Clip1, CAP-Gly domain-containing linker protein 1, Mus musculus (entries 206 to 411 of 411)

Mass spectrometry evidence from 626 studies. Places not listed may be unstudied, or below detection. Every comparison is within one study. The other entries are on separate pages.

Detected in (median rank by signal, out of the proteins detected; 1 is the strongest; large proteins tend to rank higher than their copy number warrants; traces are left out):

Hoxb8 progenitor cells	#2100 of 4800 (1 study)
thymus	#2700 of 7800 (3 studies, 2300 to 3900)
osteoclasts	#1800 of 3400 (1 study)
preMegE bone marrow progenitors	#2000 of 4200 (1 study)
gonadal white adipocytes	#2700 of 7600 (1 study)
brown adipose tissue	#2200 of 5300 (6 studies, 570 to 3300)
motor cortex	#1400 of 2100 (1 study)
Hoxb8-FL cells	#1600 of 2600 (1 study)
back skin	#1900 of 3600 (1 study)
peritoneal macrophages	#2600 of 6800 (1 study)
ileum	#2500 of 6100 (1 study)
cortical cultures	#2100 of 4200 (1 study)
immortalized bone marrow-derived macrophages	#2200 of 4800 (4 studies, 840 to 2800)
astrocytes	#2600 of 6800 (2 studies, 2500 to 2800)
Y1 cells	#1900 of 3400 (1 study)
alveolar macrophages	#2000 of 4000 (1 study)
inhibitory forebrain neurons	#2000 of 3800 (1 study)
spinal cord	#1900 of 3500 (3 studies, 890 to 2900)
embryonic cerebral cortex	#2600 of 6200 (2 studies, 2500 to 2600)
spleen B cells	#2500 of 5900 (2 studies, 2100 to 2900)
cortical cultures (Mus musculus with Human alphaherpesvirus 1)	#2100 of 4100 (1 study)
primary hepatocytes	#2300 of 4900 (2 studies, 2100 to 2600)
Ba/F3 cells	#2400 of 5300 (2 studies, 1900 to 2900)
neural retina	#2600 of 6200 (2 studies, 1200 to 4000)
lung tumor	#2300 of 5000 (2 studies, 2200 to 2500)
pre-B cells	#1900 of 3100 (1 study)
embryo	#2500 of 5400 (2 studies, 2000 to 3000)
AML12 cells	#2500 of 5600 (2 studies, 2000 to 3000)
bone marrow pro/pre-B cells	#2200 of 4200 (1 study)
small intestine	#2600 of 6000 (2 studies, 2200 to 3100)
Hoxb8-derived neutrophils	#2100 of 3900 (1 study)
hematopoietic progenitor cells	#2800 of 6600 (1 study)
bone marrow monocytes	#2200 of 4100 (1 study)
immortalized macrophages	#2000 of 3400 (2 studies, 1100 to 2900)
pancreatic cancer organoids	#2500 of 5100 (1 study)
forepaw	#2100 of 3500 (1 study)
GT1-7 cells	#2200 of 3700 (1 study)
cardiac outflow tract	#2800 of 6200 (1 study)
subcutaneous white adipose tissue	#2800 of 6100 (3 studies, 1800 to 3900)
leukemia stem cells	#2800 of 6100 (2 studies, 2500 to 3100)
colon	#2800 of 6100 (6 studies, 690 to 3600)
sciatic nerve	#3000 of 6700 (4 studies, 2900 to 3200)
KP-1 cells	#2200 of 3600 (1 study)
C2C12 myotubes	#2300 of 3800 (3 studies, 940 to 2900)
splenic red pulp macrophages	#3000 of 6400 (1 study)
late 1-cell embryo	#2900 of 5200 (2 studies, 2600 to 3100)
intestinal epithelial cells	#3400 of 7300 (1 study)
oocytes	#2400 of 3700 (3 studies, 1500 to 2900)
late 2-cell embryo	#2900 of 5200 (2 studies, 2700 to 3100)
MII oocytes	#2900 of 5200 (2 studies, 2800 to 3000)
fetal liver HSPCs	#2500 of 3800 (1 study)
forebrain excitatory neurons	#2800 of 4700 (1 study)
J774A.1 cells	#3100 of 5900 (1 study)
cancer-associated fibroblasts	#3000 of 5500 (1 study)
jejunum	#3700 of 7600 (2 studies)
pancreatic epithelial cells	#3100 of 5400 (1 study)
reprogrammed hepatocytes	#2600 of 3800 (1 study)
muscle stem cells	#3300 of 5800 (2 studies, 3200 to 3300)
kidney tubules	#3400 of 6100 (2 studies, 2700 to 4000)
spinal cord neural stem cells	#3200 of 5400 (1 study)
Neuro-2a cells	#3900 of 7200 (2 studies, 3800 to 3900)
hippocampal graft (Homo sapiens with Mus musculus)	#4300 of 7600 (1 study)
embryonic stem cells	#4500 of 6800 (2 studies, 4400 to 4600)

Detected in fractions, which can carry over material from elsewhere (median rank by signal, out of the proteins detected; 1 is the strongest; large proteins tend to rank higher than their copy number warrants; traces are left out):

gastrocnemius muscle, soluble fraction	#80 of 4300 (1 study)
skeletal muscle, cytosol	#68 of 1500 (1 study)
hippocampus, P2 membrane fraction	#140 of 2900 (1 study)
heart left ventricle, soluble fraction	#200 of 3800 (1 study)
cerebral cortex, synaptoneurosomes	#320 of 8600 (1 study)
MH-S cells, extracellular vesicles	#230 of 4300 (1 study)
primary myoblasts, cytoplasm	#240 of 3800 (1 study)
macrophages, ribosomes	#200 of 1400 (1 study)
liver, post-nuclear supernatant	#620 of 3800 (1 study)
heart, membranes	#780 of 4900 (1 study)
liver, membranes	#680 of 3500 (1 study)
brain, synaptoneurosomes	#760 of 4300 (1 study)
9091 pancreatic cancer cells, culture medium	#630 of 2700 (1 study)
skeletal muscle, soluble fraction	#760 of 3100 (1 study)
lung, nuclear extract	#1200 of 7400 (1 study)
liver, cytoplasm	#1200 of 6600 (1 study)
brain endothelial cells, extracellular vesicles	#1200 of 4900 (1 study)
hippocampus, cytosol	#1500 of 7800 (1 study)
C2C12 cells, nucleus	#1300 of 5800 (1 study)
cerebral cortex, cytosol	#1600 of 8200 (1 study)
brain and spinal cord, myelin	#1300 of 4400 (1 study)
bone marrow neutrophils, neutrophil extracellular traps	#1300 of 4600 (1 study)
bone marrow, cytoplasm	#1800 of 7300 (1 study)
kidney, nuclear extract	#1800 of 7200 (1 study)
C2C12 cells, cytoplasm	#2000 of 6900 (1 study)
striatum, synaptosomes	#2300 of 7800 (1 study)
embryonic stem cells, chromatin	#2300 of 7900 (1 study)

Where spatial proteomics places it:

actin-binding proteins	cortical neurons

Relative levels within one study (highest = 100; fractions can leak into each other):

left ventricle 100, right ventricle 77, right atrium 48, left atrium 45
brain 100, liver 66, kidney 55
skeletal muscle 100, muscle-tendon junction 96, tendon 31
brain 100, kidney 56, liver 50
skeletal muscle 100, heart 75, brain 26, lung 24, down to spleen 13
dorsal spinal cord 100, paw skin 94, sciatic nerve 33, dorsal root ganglion 26
fractions of 4T1 cells: large extracellular vesicles 100, 2800 g pellet 94, blebbisomes 81, motile vesicles 54, down to small extracellular vesicles 20

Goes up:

3T3-L1 adipocytes differentiated in culture | Lactobacillus reuteri lysate vs untreated, day 2 of differentiation | 2.7-fold (n=4)
primary B cells from mouse lymph nodes | activated vs naive | 2-fold (n=3)
CD19+ B cells sorted from lymph nodes of adult C57BL/6 mice | LPS and IL-4 (24 h) vs naive | 1.7-fold (n=3)
B cells purified from lymph nodes of adult C57BL/6 mice | anti-IgM + anti-CD40 (40 h) vs naive | 1.6-fold (n=3)
B cells purified from lymph nodes of adult C57BL/6 mice | anti-IgM + anti-CD40 + IL-4 (40 h) vs naive | 1.8-fold (n=3)
B cells purified from lymph nodes of adult C57BL/6 mice | anti-IgM + IL-4 (40 h) vs naive | 1.5-fold (n=3)
sorted CD45-intermediate B220-intermediate IgM-negative pro- and pre-B cell precursors from bone marrow of mice | leukemia with heterozygous mutant IL7R vs control pro/pre-B cells | 2.6-fold (n=3)
sorted CD45-intermediate B220-intermediate IgM-negative pro- and pre-B cell precursors from bone marrow of mice | leukemia with homozygous mutant IL7R vs control pro/pre-B cells | 3.3-fold (n=3)
mouse embryonic stem cells (E14TG2a) differentiated towards epiblast-like cells | 72 h of epiblast-like cell induction vs untreated | 16-fold (n=4)
mouse CCE embryonic stem cells | wild-type LSD1 rescue vs Lsd1 knockout | 1.6-fold (n=4)
epididymal visceral white adipose tissue of mice | 8 weeks high-fat diet vs 8 weeks regular chow | 4.9-fold (n=5)
epididymal visceral white adipose tissue of mice | 4 weeks high-fat diet then 4 weeks chow vs 8 weeks regular chow | 5.4-fold (n=5)
mouse embryonic stem cell-derived gastruloids | 72 h vs 0 h | 2.2-fold (n=3)
mouse embryonic stem cell-derived gastruloids | 96 h vs 0 h | 3.1-fold (n=3)
mouse embryonic stem cell-derived gastruloids | 120 h vs 0 h | 4.5-fold (n=3)
hearts of adult C57BL/6J mice | Alpk3 W1538X mutant (control AAV9) vs wild type | 1.6-fold (n=5)
hippocampus of adult mice | type 2 diabetes (DMSO vehicle) vs healthy control | 1.7-fold (n=4)
immortalized mouse macrophages (wild type) | LPS (6 h) vs untreated | 1.7-fold (n=3)
inguinal white adipose tissue of adult male C57BL/6J mice | high-fat diet-induced obesity vs chow-fed control | 2.1-fold (n=5)
leukemia stem cell-enriched GFP+Kit+ bone marrow cells from mice transplanted with LSK cells transduced with an oncogene | AML1-ETO-driven vs MLL-AF9-driven leukemia | 1.7-fold (n=4)
oocyte-like cells (mini-oocytes) induced in culture from mouse embryonic stem cells vs fully grown oocytes collected from ovaries of mice | 4F mini-oocytes (day 21) vs in vivo fully grown oocytes | 1.8-fold (n=3)
mouse NIH-3T3 fibroblasts | valinomycin vs vehicle | 1.9-fold (n=3)
oocytes isolated from mouse ovaries | postnatal day 5 vs day 2 | 2.3-fold (n=6)
sorted blood reticulocytes of mice | Maea conditional knockout vs wild type | 1.8-fold (n=3)
sorted blood reticulocytes of mice | Ube2h conditional knockout vs wild type | 1.8-fold (n=3)
sorted blood reticulocytes of mice | Ypel5 conditional knockout vs wild type | 1.6-fold (n=3)
sorted blood reticulocytes of mice | Ube2h conditional knockout (Vav1-Cre) vs wild type | 2.5-fold (n=3)
sorted blood reticulocytes of mice | Maea conditional knockout (Vav1-Cre) vs wild type | 2.7-fold (n=2)
sorted male germ cells from mouse testis | round spermatids vs late diplotene spermatocytes | 2.5-fold (n=3)
superior mesenteric artery of 14-week-old mice | smooth muscle-specific LRP1 knockout vs wild type | 1.6-fold (n=4)

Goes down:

mouse Ba/F3 cells expressing FLT3-ITD with the insertion in the juxtamembrane domain | quizartinib (24 h) vs untreated | 2.1-fold (n=4)
mouse Ba/F3 cells expressing FLT3-ITD with the insertion in the tyrosine kinase domain | quizartinib (24 h) vs untreated | 1.6-fold (n=4)
blastocysts from C57BL/6J female x PWK/PhJ male mice, cultured in vitro from 8-cell embryos vs full-grown oocytes of C57BL/6J female mice | blastocyst vs full-grown oocyte | quantified only in Full-grown oocyte (n=2)
mouse embryonic fibroblasts and early iPSC colonies during reprogramming with Yamanaka factors | CYLD-deficient vs wild-type, day 3 of reprogramming | 1.6-fold (n=3)
mouse embryonic fibroblasts and early iPSC colonies during reprogramming with Yamanaka factors | day 3 vs day 0 of reprogramming, CYLD-deficient | 1.8-fold (n=3)
SV40-immortalized mouse embryonic fibroblasts | 0.5 mM glyoxal (24 h) vs untreated | 2.5-fold (n=4)
mouse CCE embryonic stem cells | Lsd1 knockout vs wild type | 1.4-fold (n=4)
gastrocnemius muscle of adult male mice | COX10 knockout vs wild type | 1.8-fold (n=3)
heart tissue of mice | heterozygous Chchd10 mutant knock-in vs wild type | 1.6-fold (n=4)
mouse embryonic fibroblast (MEF) cells | osmotic stress (sucrose 450 mosm/L, 24 h) vs control medium, both mock transfected | 1.9-fold (n=5)
mouse embryonic fibroblast (MEF) cells | osmotic stress (sucrose 450 mosm/L, 24 h) vs control medium, both Bpgm knockdown | 1.8-fold (n=5)
oocytes isolated from mouse ovaries | postnatal day 21 vs day 15 | 1.5-fold (n=6)
pancreas of mice | cerulein-induced acute pancreatitis vs sham | 1.6-fold (n=6)
primary hepatocytes isolated from liver of adult male C57BL/6NTac mice and 2D-cultured vs liver of adult male C57BL/6NTac mice | 24 h 2D culture of primary hepatocytes vs whole liver | 2.8-fold (n=8)
tibialis anterior skeletal muscle of adult mice | p300/CBP double knockout (day 5) vs wild type | 1.5-fold (n=3)
sorted male germ cells from mouse testis | zygotene vs leptotene spermatocytes | 1.7-fold (n=3)
flow-sorted splenic CD4+ T cells from Plasmodium chabaudi-infected mice at day 6 of infection | activated (CD11a-positive) vs control (CD11a-negative) CD4+ T cells, in P2rx7 knockout mice | 1.6-fold (n=3)
testes of adult mice | Mov10l1 conditional knockout vs littermate control | 3.9-fold (n=5)

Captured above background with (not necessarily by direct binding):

anti-PKA phospho-substrate (RRXS/T) pull-downs from wild-type mouse brain | PKA phospho-substrate antibody pull-down vs IgG control | 58-fold (n=4)
immunoprecipitates from brain hemispheres of newborn (P0) mice | anti-MYT1L pull-down vs IgG control, in heterozygous Myt1l mutant mice | quantified only in HET MYT1L IP (n=3)
streptavidin pull-downs from brainstem of adult mice | TH-Cre;Rosa26-TurboID biotinylated-protein pull-down vs wild-type without TurboID | quantified only in TurboID mice (n=3)
anti-NCAPH2 antibody (Bethyl A302-276A) pull-downs from mouse E14 embryonic stem cells | anti-NCAPH2 antibody pull-down vs rabbit IgG control | 60-fold (n=4)
ChIP pull-downs of crosslinked chromatin from mouse R1E embryonic stem cells | TRF2 ChIP vs IgG ChIP | 17-fold (n=4)
benzonase-treated chromatin immunoprecipitates from formaldehyde-crosslinked liver of C57BL/6N mice | BMAL1 pull-down vs IgG control, with benzonase | 2.1-fold (n=4)
streptavidin pull-downs from sternocleidomastoid muscle of biotin-injected mice | neurofascin-155-TurboID proximity labelling vs no-TurboID control | quantified only in Nfasc-TurboID (n=2)

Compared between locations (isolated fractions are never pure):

extracellular vesicles from mouse 4T1 breast cancer cells | MoVes vs large EVs | 2.2-fold lower (n=3)
Mus musculus brain | pericentric heterochromatin vs whole nuclei, brain | quantified only in brain nuclei (n=3)
Mus musculus | GFP-positive interneurons vs GFP-negative cells, both from sham mice | 2-fold lower (n=6)
Mus musculus | dorsal spinal cord vs dorsal root ganglia | 3.9-fold higher (n=6)
Mus musculus | kidney vs brain | 1.8-fold lower (n=2)
Mus musculus nuclear extract | kidney vs liver, ZT4 | 1.8-fold higher (n=3)
Mus musculus nuclear extract | kidney vs liver, ZT7 | 1.7-fold higher (n=3)
heart tissue of mice | left atrium vs left ventricle | 2.2-fold lower (n=3)
Mus musculus | liver vs brain | 1.5-fold lower (n=2)
Mus musculus | liver vs brain | 2-fold lower (n=2)
Mus musculus nuclear extract | lung vs liver, ZT7 | 2.9-fold higher (n=3)
Mus musculus nuclear extract | lung vs liver, ZT10 | 3.5-fold higher (n=3)
Mus musculus | pDC vs cDC2 | 2.2-fold lower (n=4)
heart tissue of mice | right atrium vs right ventricle | 1.5-fold lower (n=3)
Mus musculus T-cell blasts | TIS vs parental cell lysate | 2.2-fold lower (n=3)
Mus musculus T-cell blasts | exosomes vs parental cell lysate | 2.5-fold lower (n=3)
soleus muscle of mice, dissected into parts | tendon vs central muscle | 3.2-fold lower (n=4)
soleus muscle of mice, dissected into parts | tendon vs muscle-tendon junction | 3.3-fold lower (n=4)

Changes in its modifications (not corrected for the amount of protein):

S1255 phosphorylation (Q922J3): cultured hippocampal neurons from mouse embryos (DIV21) | high KCl (56 mM, 5 min) vs low KCl (5.6 mM, 5 min) | 1.5-fold higher (n=4)
S1317 phosphorylation (Q922J3): quiescent primary lung fibroblasts from mice, grown to confluence in culture | 32 °C vs 37 °C, both in 350 mOsm/l medium | 1.5-fold higher (n=2)
S146 phosphorylation (Q922J3): mouse 3T3-L1 adipocytes differentiated in culture | TNF vs untreated, both insulin-stimulated | 2-fold higher (n=4)
S146 phosphorylation (Q922J3): mouse Ba/F3 pro-B cells expressing JAK2 V617F | Ybx1 shRNA knockdown vs non-targeting shRNA | 2.3-fold lower (n=4)
S158 phosphorylation (Q922J3): mouse 3T3-L1 adipocytes differentiated in culture | insulin (100 nM, 10 min) vs no insulin, in control cells | 17-fold higher (n=6)
S192 phosphorylation (Q922J3): hippocampus of adult male C57BL/6N mice | pilocarpine-induced status epilepticus vs mock treatment, both 4 h after, diazepam given to both | 1.5-fold lower (n=4)
S194 phosphorylation (Q922J3): mouse embryonic stem cells (E14TG2a) differentiated towards epiblast-like cells | 72 h of epiblast-like cell induction vs untreated | 2.7-fold higher (n=4)
S194 phosphorylation (Q922J3): mouse embryonic stem cells grown in SILAC medium | etoposide (0.5 µM, 4 h) vs untreated | 1.7-fold higher (n=2)
S194 phosphorylation (Q922J3): mouse NIH3T3 cell clones stably expressing human Erk1 | day 3 vs day 1 after plating, Erk1 R84H | 3.3-fold lower (n=3)
S199 phosphorylation (Q922J3): mouse 3T3-L1 adipocytes differentiated in culture | dexamethasone vs untreated, both insulin-stimulated | 1.6-fold higher (n=4)
S199 phosphorylation (Q922J3): mouse 3T3-L1 adipocytes differentiated in culture | TNF vs untreated, both insulin-stimulated | 1.8-fold higher (n=4)
S199 phosphorylation (Q922J3): mouse Ba/F3 pro-B cells expressing JAK2 | JAK2 V617F vs wild-type JAK2, both untreated | 1.8-fold higher (n=4)
S199 phosphorylation (Q922J3): mouse Ba/F3 pro-B cells expressing JAK2 | ruxolitinib and EPO vs EPO alone, wild-type JAK2 | 2.5-fold higher (n=4)
S199 phosphorylation (Q922J3): mouse embryonic stem cells (E14TG2a) differentiated towards epiblast-like cells | 72 h of epiblast-like cell induction vs untreated | 2.2-fold higher (n=4)
S203 phosphorylation (Q922J3): mouse Ba/F3 pro-B cells expressing JAK2 | JAK2 V617F vs wild-type JAK2, both untreated | 2-fold higher (n=4)
S203 phosphorylation (Q922J3): mouse Ba/F3 pro-B cells expressing JAK2 | ruxolitinib and EPO vs EPO alone, wild-type JAK2 | 1.9-fold higher (n=4)
S203 phosphorylation (Q922J3): mouse embryonic stem cells (E14TG2a) differentiated towards epiblast-like cells | 72 h of epiblast-like cell induction vs untreated | 2.3-fold higher (n=4)
S203 phosphorylation (Q922J3): mouse NMuMG mammary epithelial cells stably expressing the indicated construct | full-length Fgfr2 overexpression vs GFP | 1.9-fold higher (n=4)
S203 phosphorylation (Q922J3): mouse NMuMG mammary epithelial cells stably expressing the indicated construct | Fgfr2 lacking exon 18 vs full-length Fgfr2 | 1.6-fold lower (n=4)
S309 phosphorylation (Q922J3): mouse 3T3-L1 adipocytes differentiated in culture | dexamethasone vs untreated, both insulin-stimulated | 3.6-fold higher (n=4)
S309 phosphorylation (Q922J3): quiescent primary lung fibroblasts from mice, grown to confluence in culture | 32 °C vs 37 °C, both in 350 mOsm/l medium | 2.1-fold higher (n=2)
S311 phosphorylation (Q922J3): mouse 3T3-L1 adipocytes differentiated in culture | chronic insulin vs untreated, both insulin-stimulated | 2.4-fold higher (n=4)
S347 phosphorylation (Q922J3): 3T3-L1 adipocytes differentiated in culture from fibroblasts | insulin stimulation vs no insulin, both untreated | 2.2-fold lower (n=4)
S347 phosphorylation (Q922J3): ULK1/ULK2 double knockout mouse embryonic fibroblasts | HBSS starvation (1 h) vs fed DMEM, in ULK1-re-expressing cells | 1.5-fold higher (n=5)
S347 phosphorylation (Q922J3): quiescent primary lung fibroblasts from mice, grown to confluence in culture | 450 mOsm/l medium vs 350 mOsm/l control, both at 37 °C | 2.3-fold higher (n=2)
S347 phosphorylation (Q922J3): muscle bundles of mice | compound 258 (2 h) vs vehicle (2 h) | 6-fold higher (n=5)
S347 phosphorylation (Q922J3): muscle bundles of mice | compound 258 (30 min) vs vehicle (30 min) | 12-fold higher (n=5)
S347 phosphorylation (Q922J3): mouse NIH3T3 cell clones stably expressing human Erk1 | day 3 vs day 1 after plating, Erk1 R84S | 2.6-fold higher (n=3)
S662 phosphorylation (Q922J3): hippocampus of adult male C57BL/6N mice | pilocarpine-induced status epilepticus vs mock treatment, 24 h, both given diazepam | 2.9-fold higher (n=4)
S672 phosphorylation (Q922J3): hippocampus of adult male C57BL/6N mice | pilocarpine-induced status epilepticus vs mock treatment, both 4 h after, diazepam given to both | 1.5-fold higher (n=4)
T1261 phosphorylation (Q922J3): quiescent primary lung fibroblasts from mice, grown to confluence in culture | 32 °C vs 37 °C, both in 350 mOsm/l medium | 2.2-fold lower (n=2)
T286 phosphorylation (Q922J3): mouse NIH3T3 cell clones stably expressing human Erk1 | day 3 vs day 1 after plating, wild-type Erk1 | 6-fold lower (n=3)
T286 phosphorylation (Q922J3): mouse NIH3T3 cell clones stably expressing human Erk1 | day 3 vs day 1 after plating, Erk1 R84H | 4.9-fold lower (n=3)
T349 phosphorylation (Q922J3): quiescent primary lung fibroblasts from mice, grown to confluence in culture | 450 mOsm/l medium vs 350 mOsm/l control, both at 37 °C | 2.1-fold higher (n=2)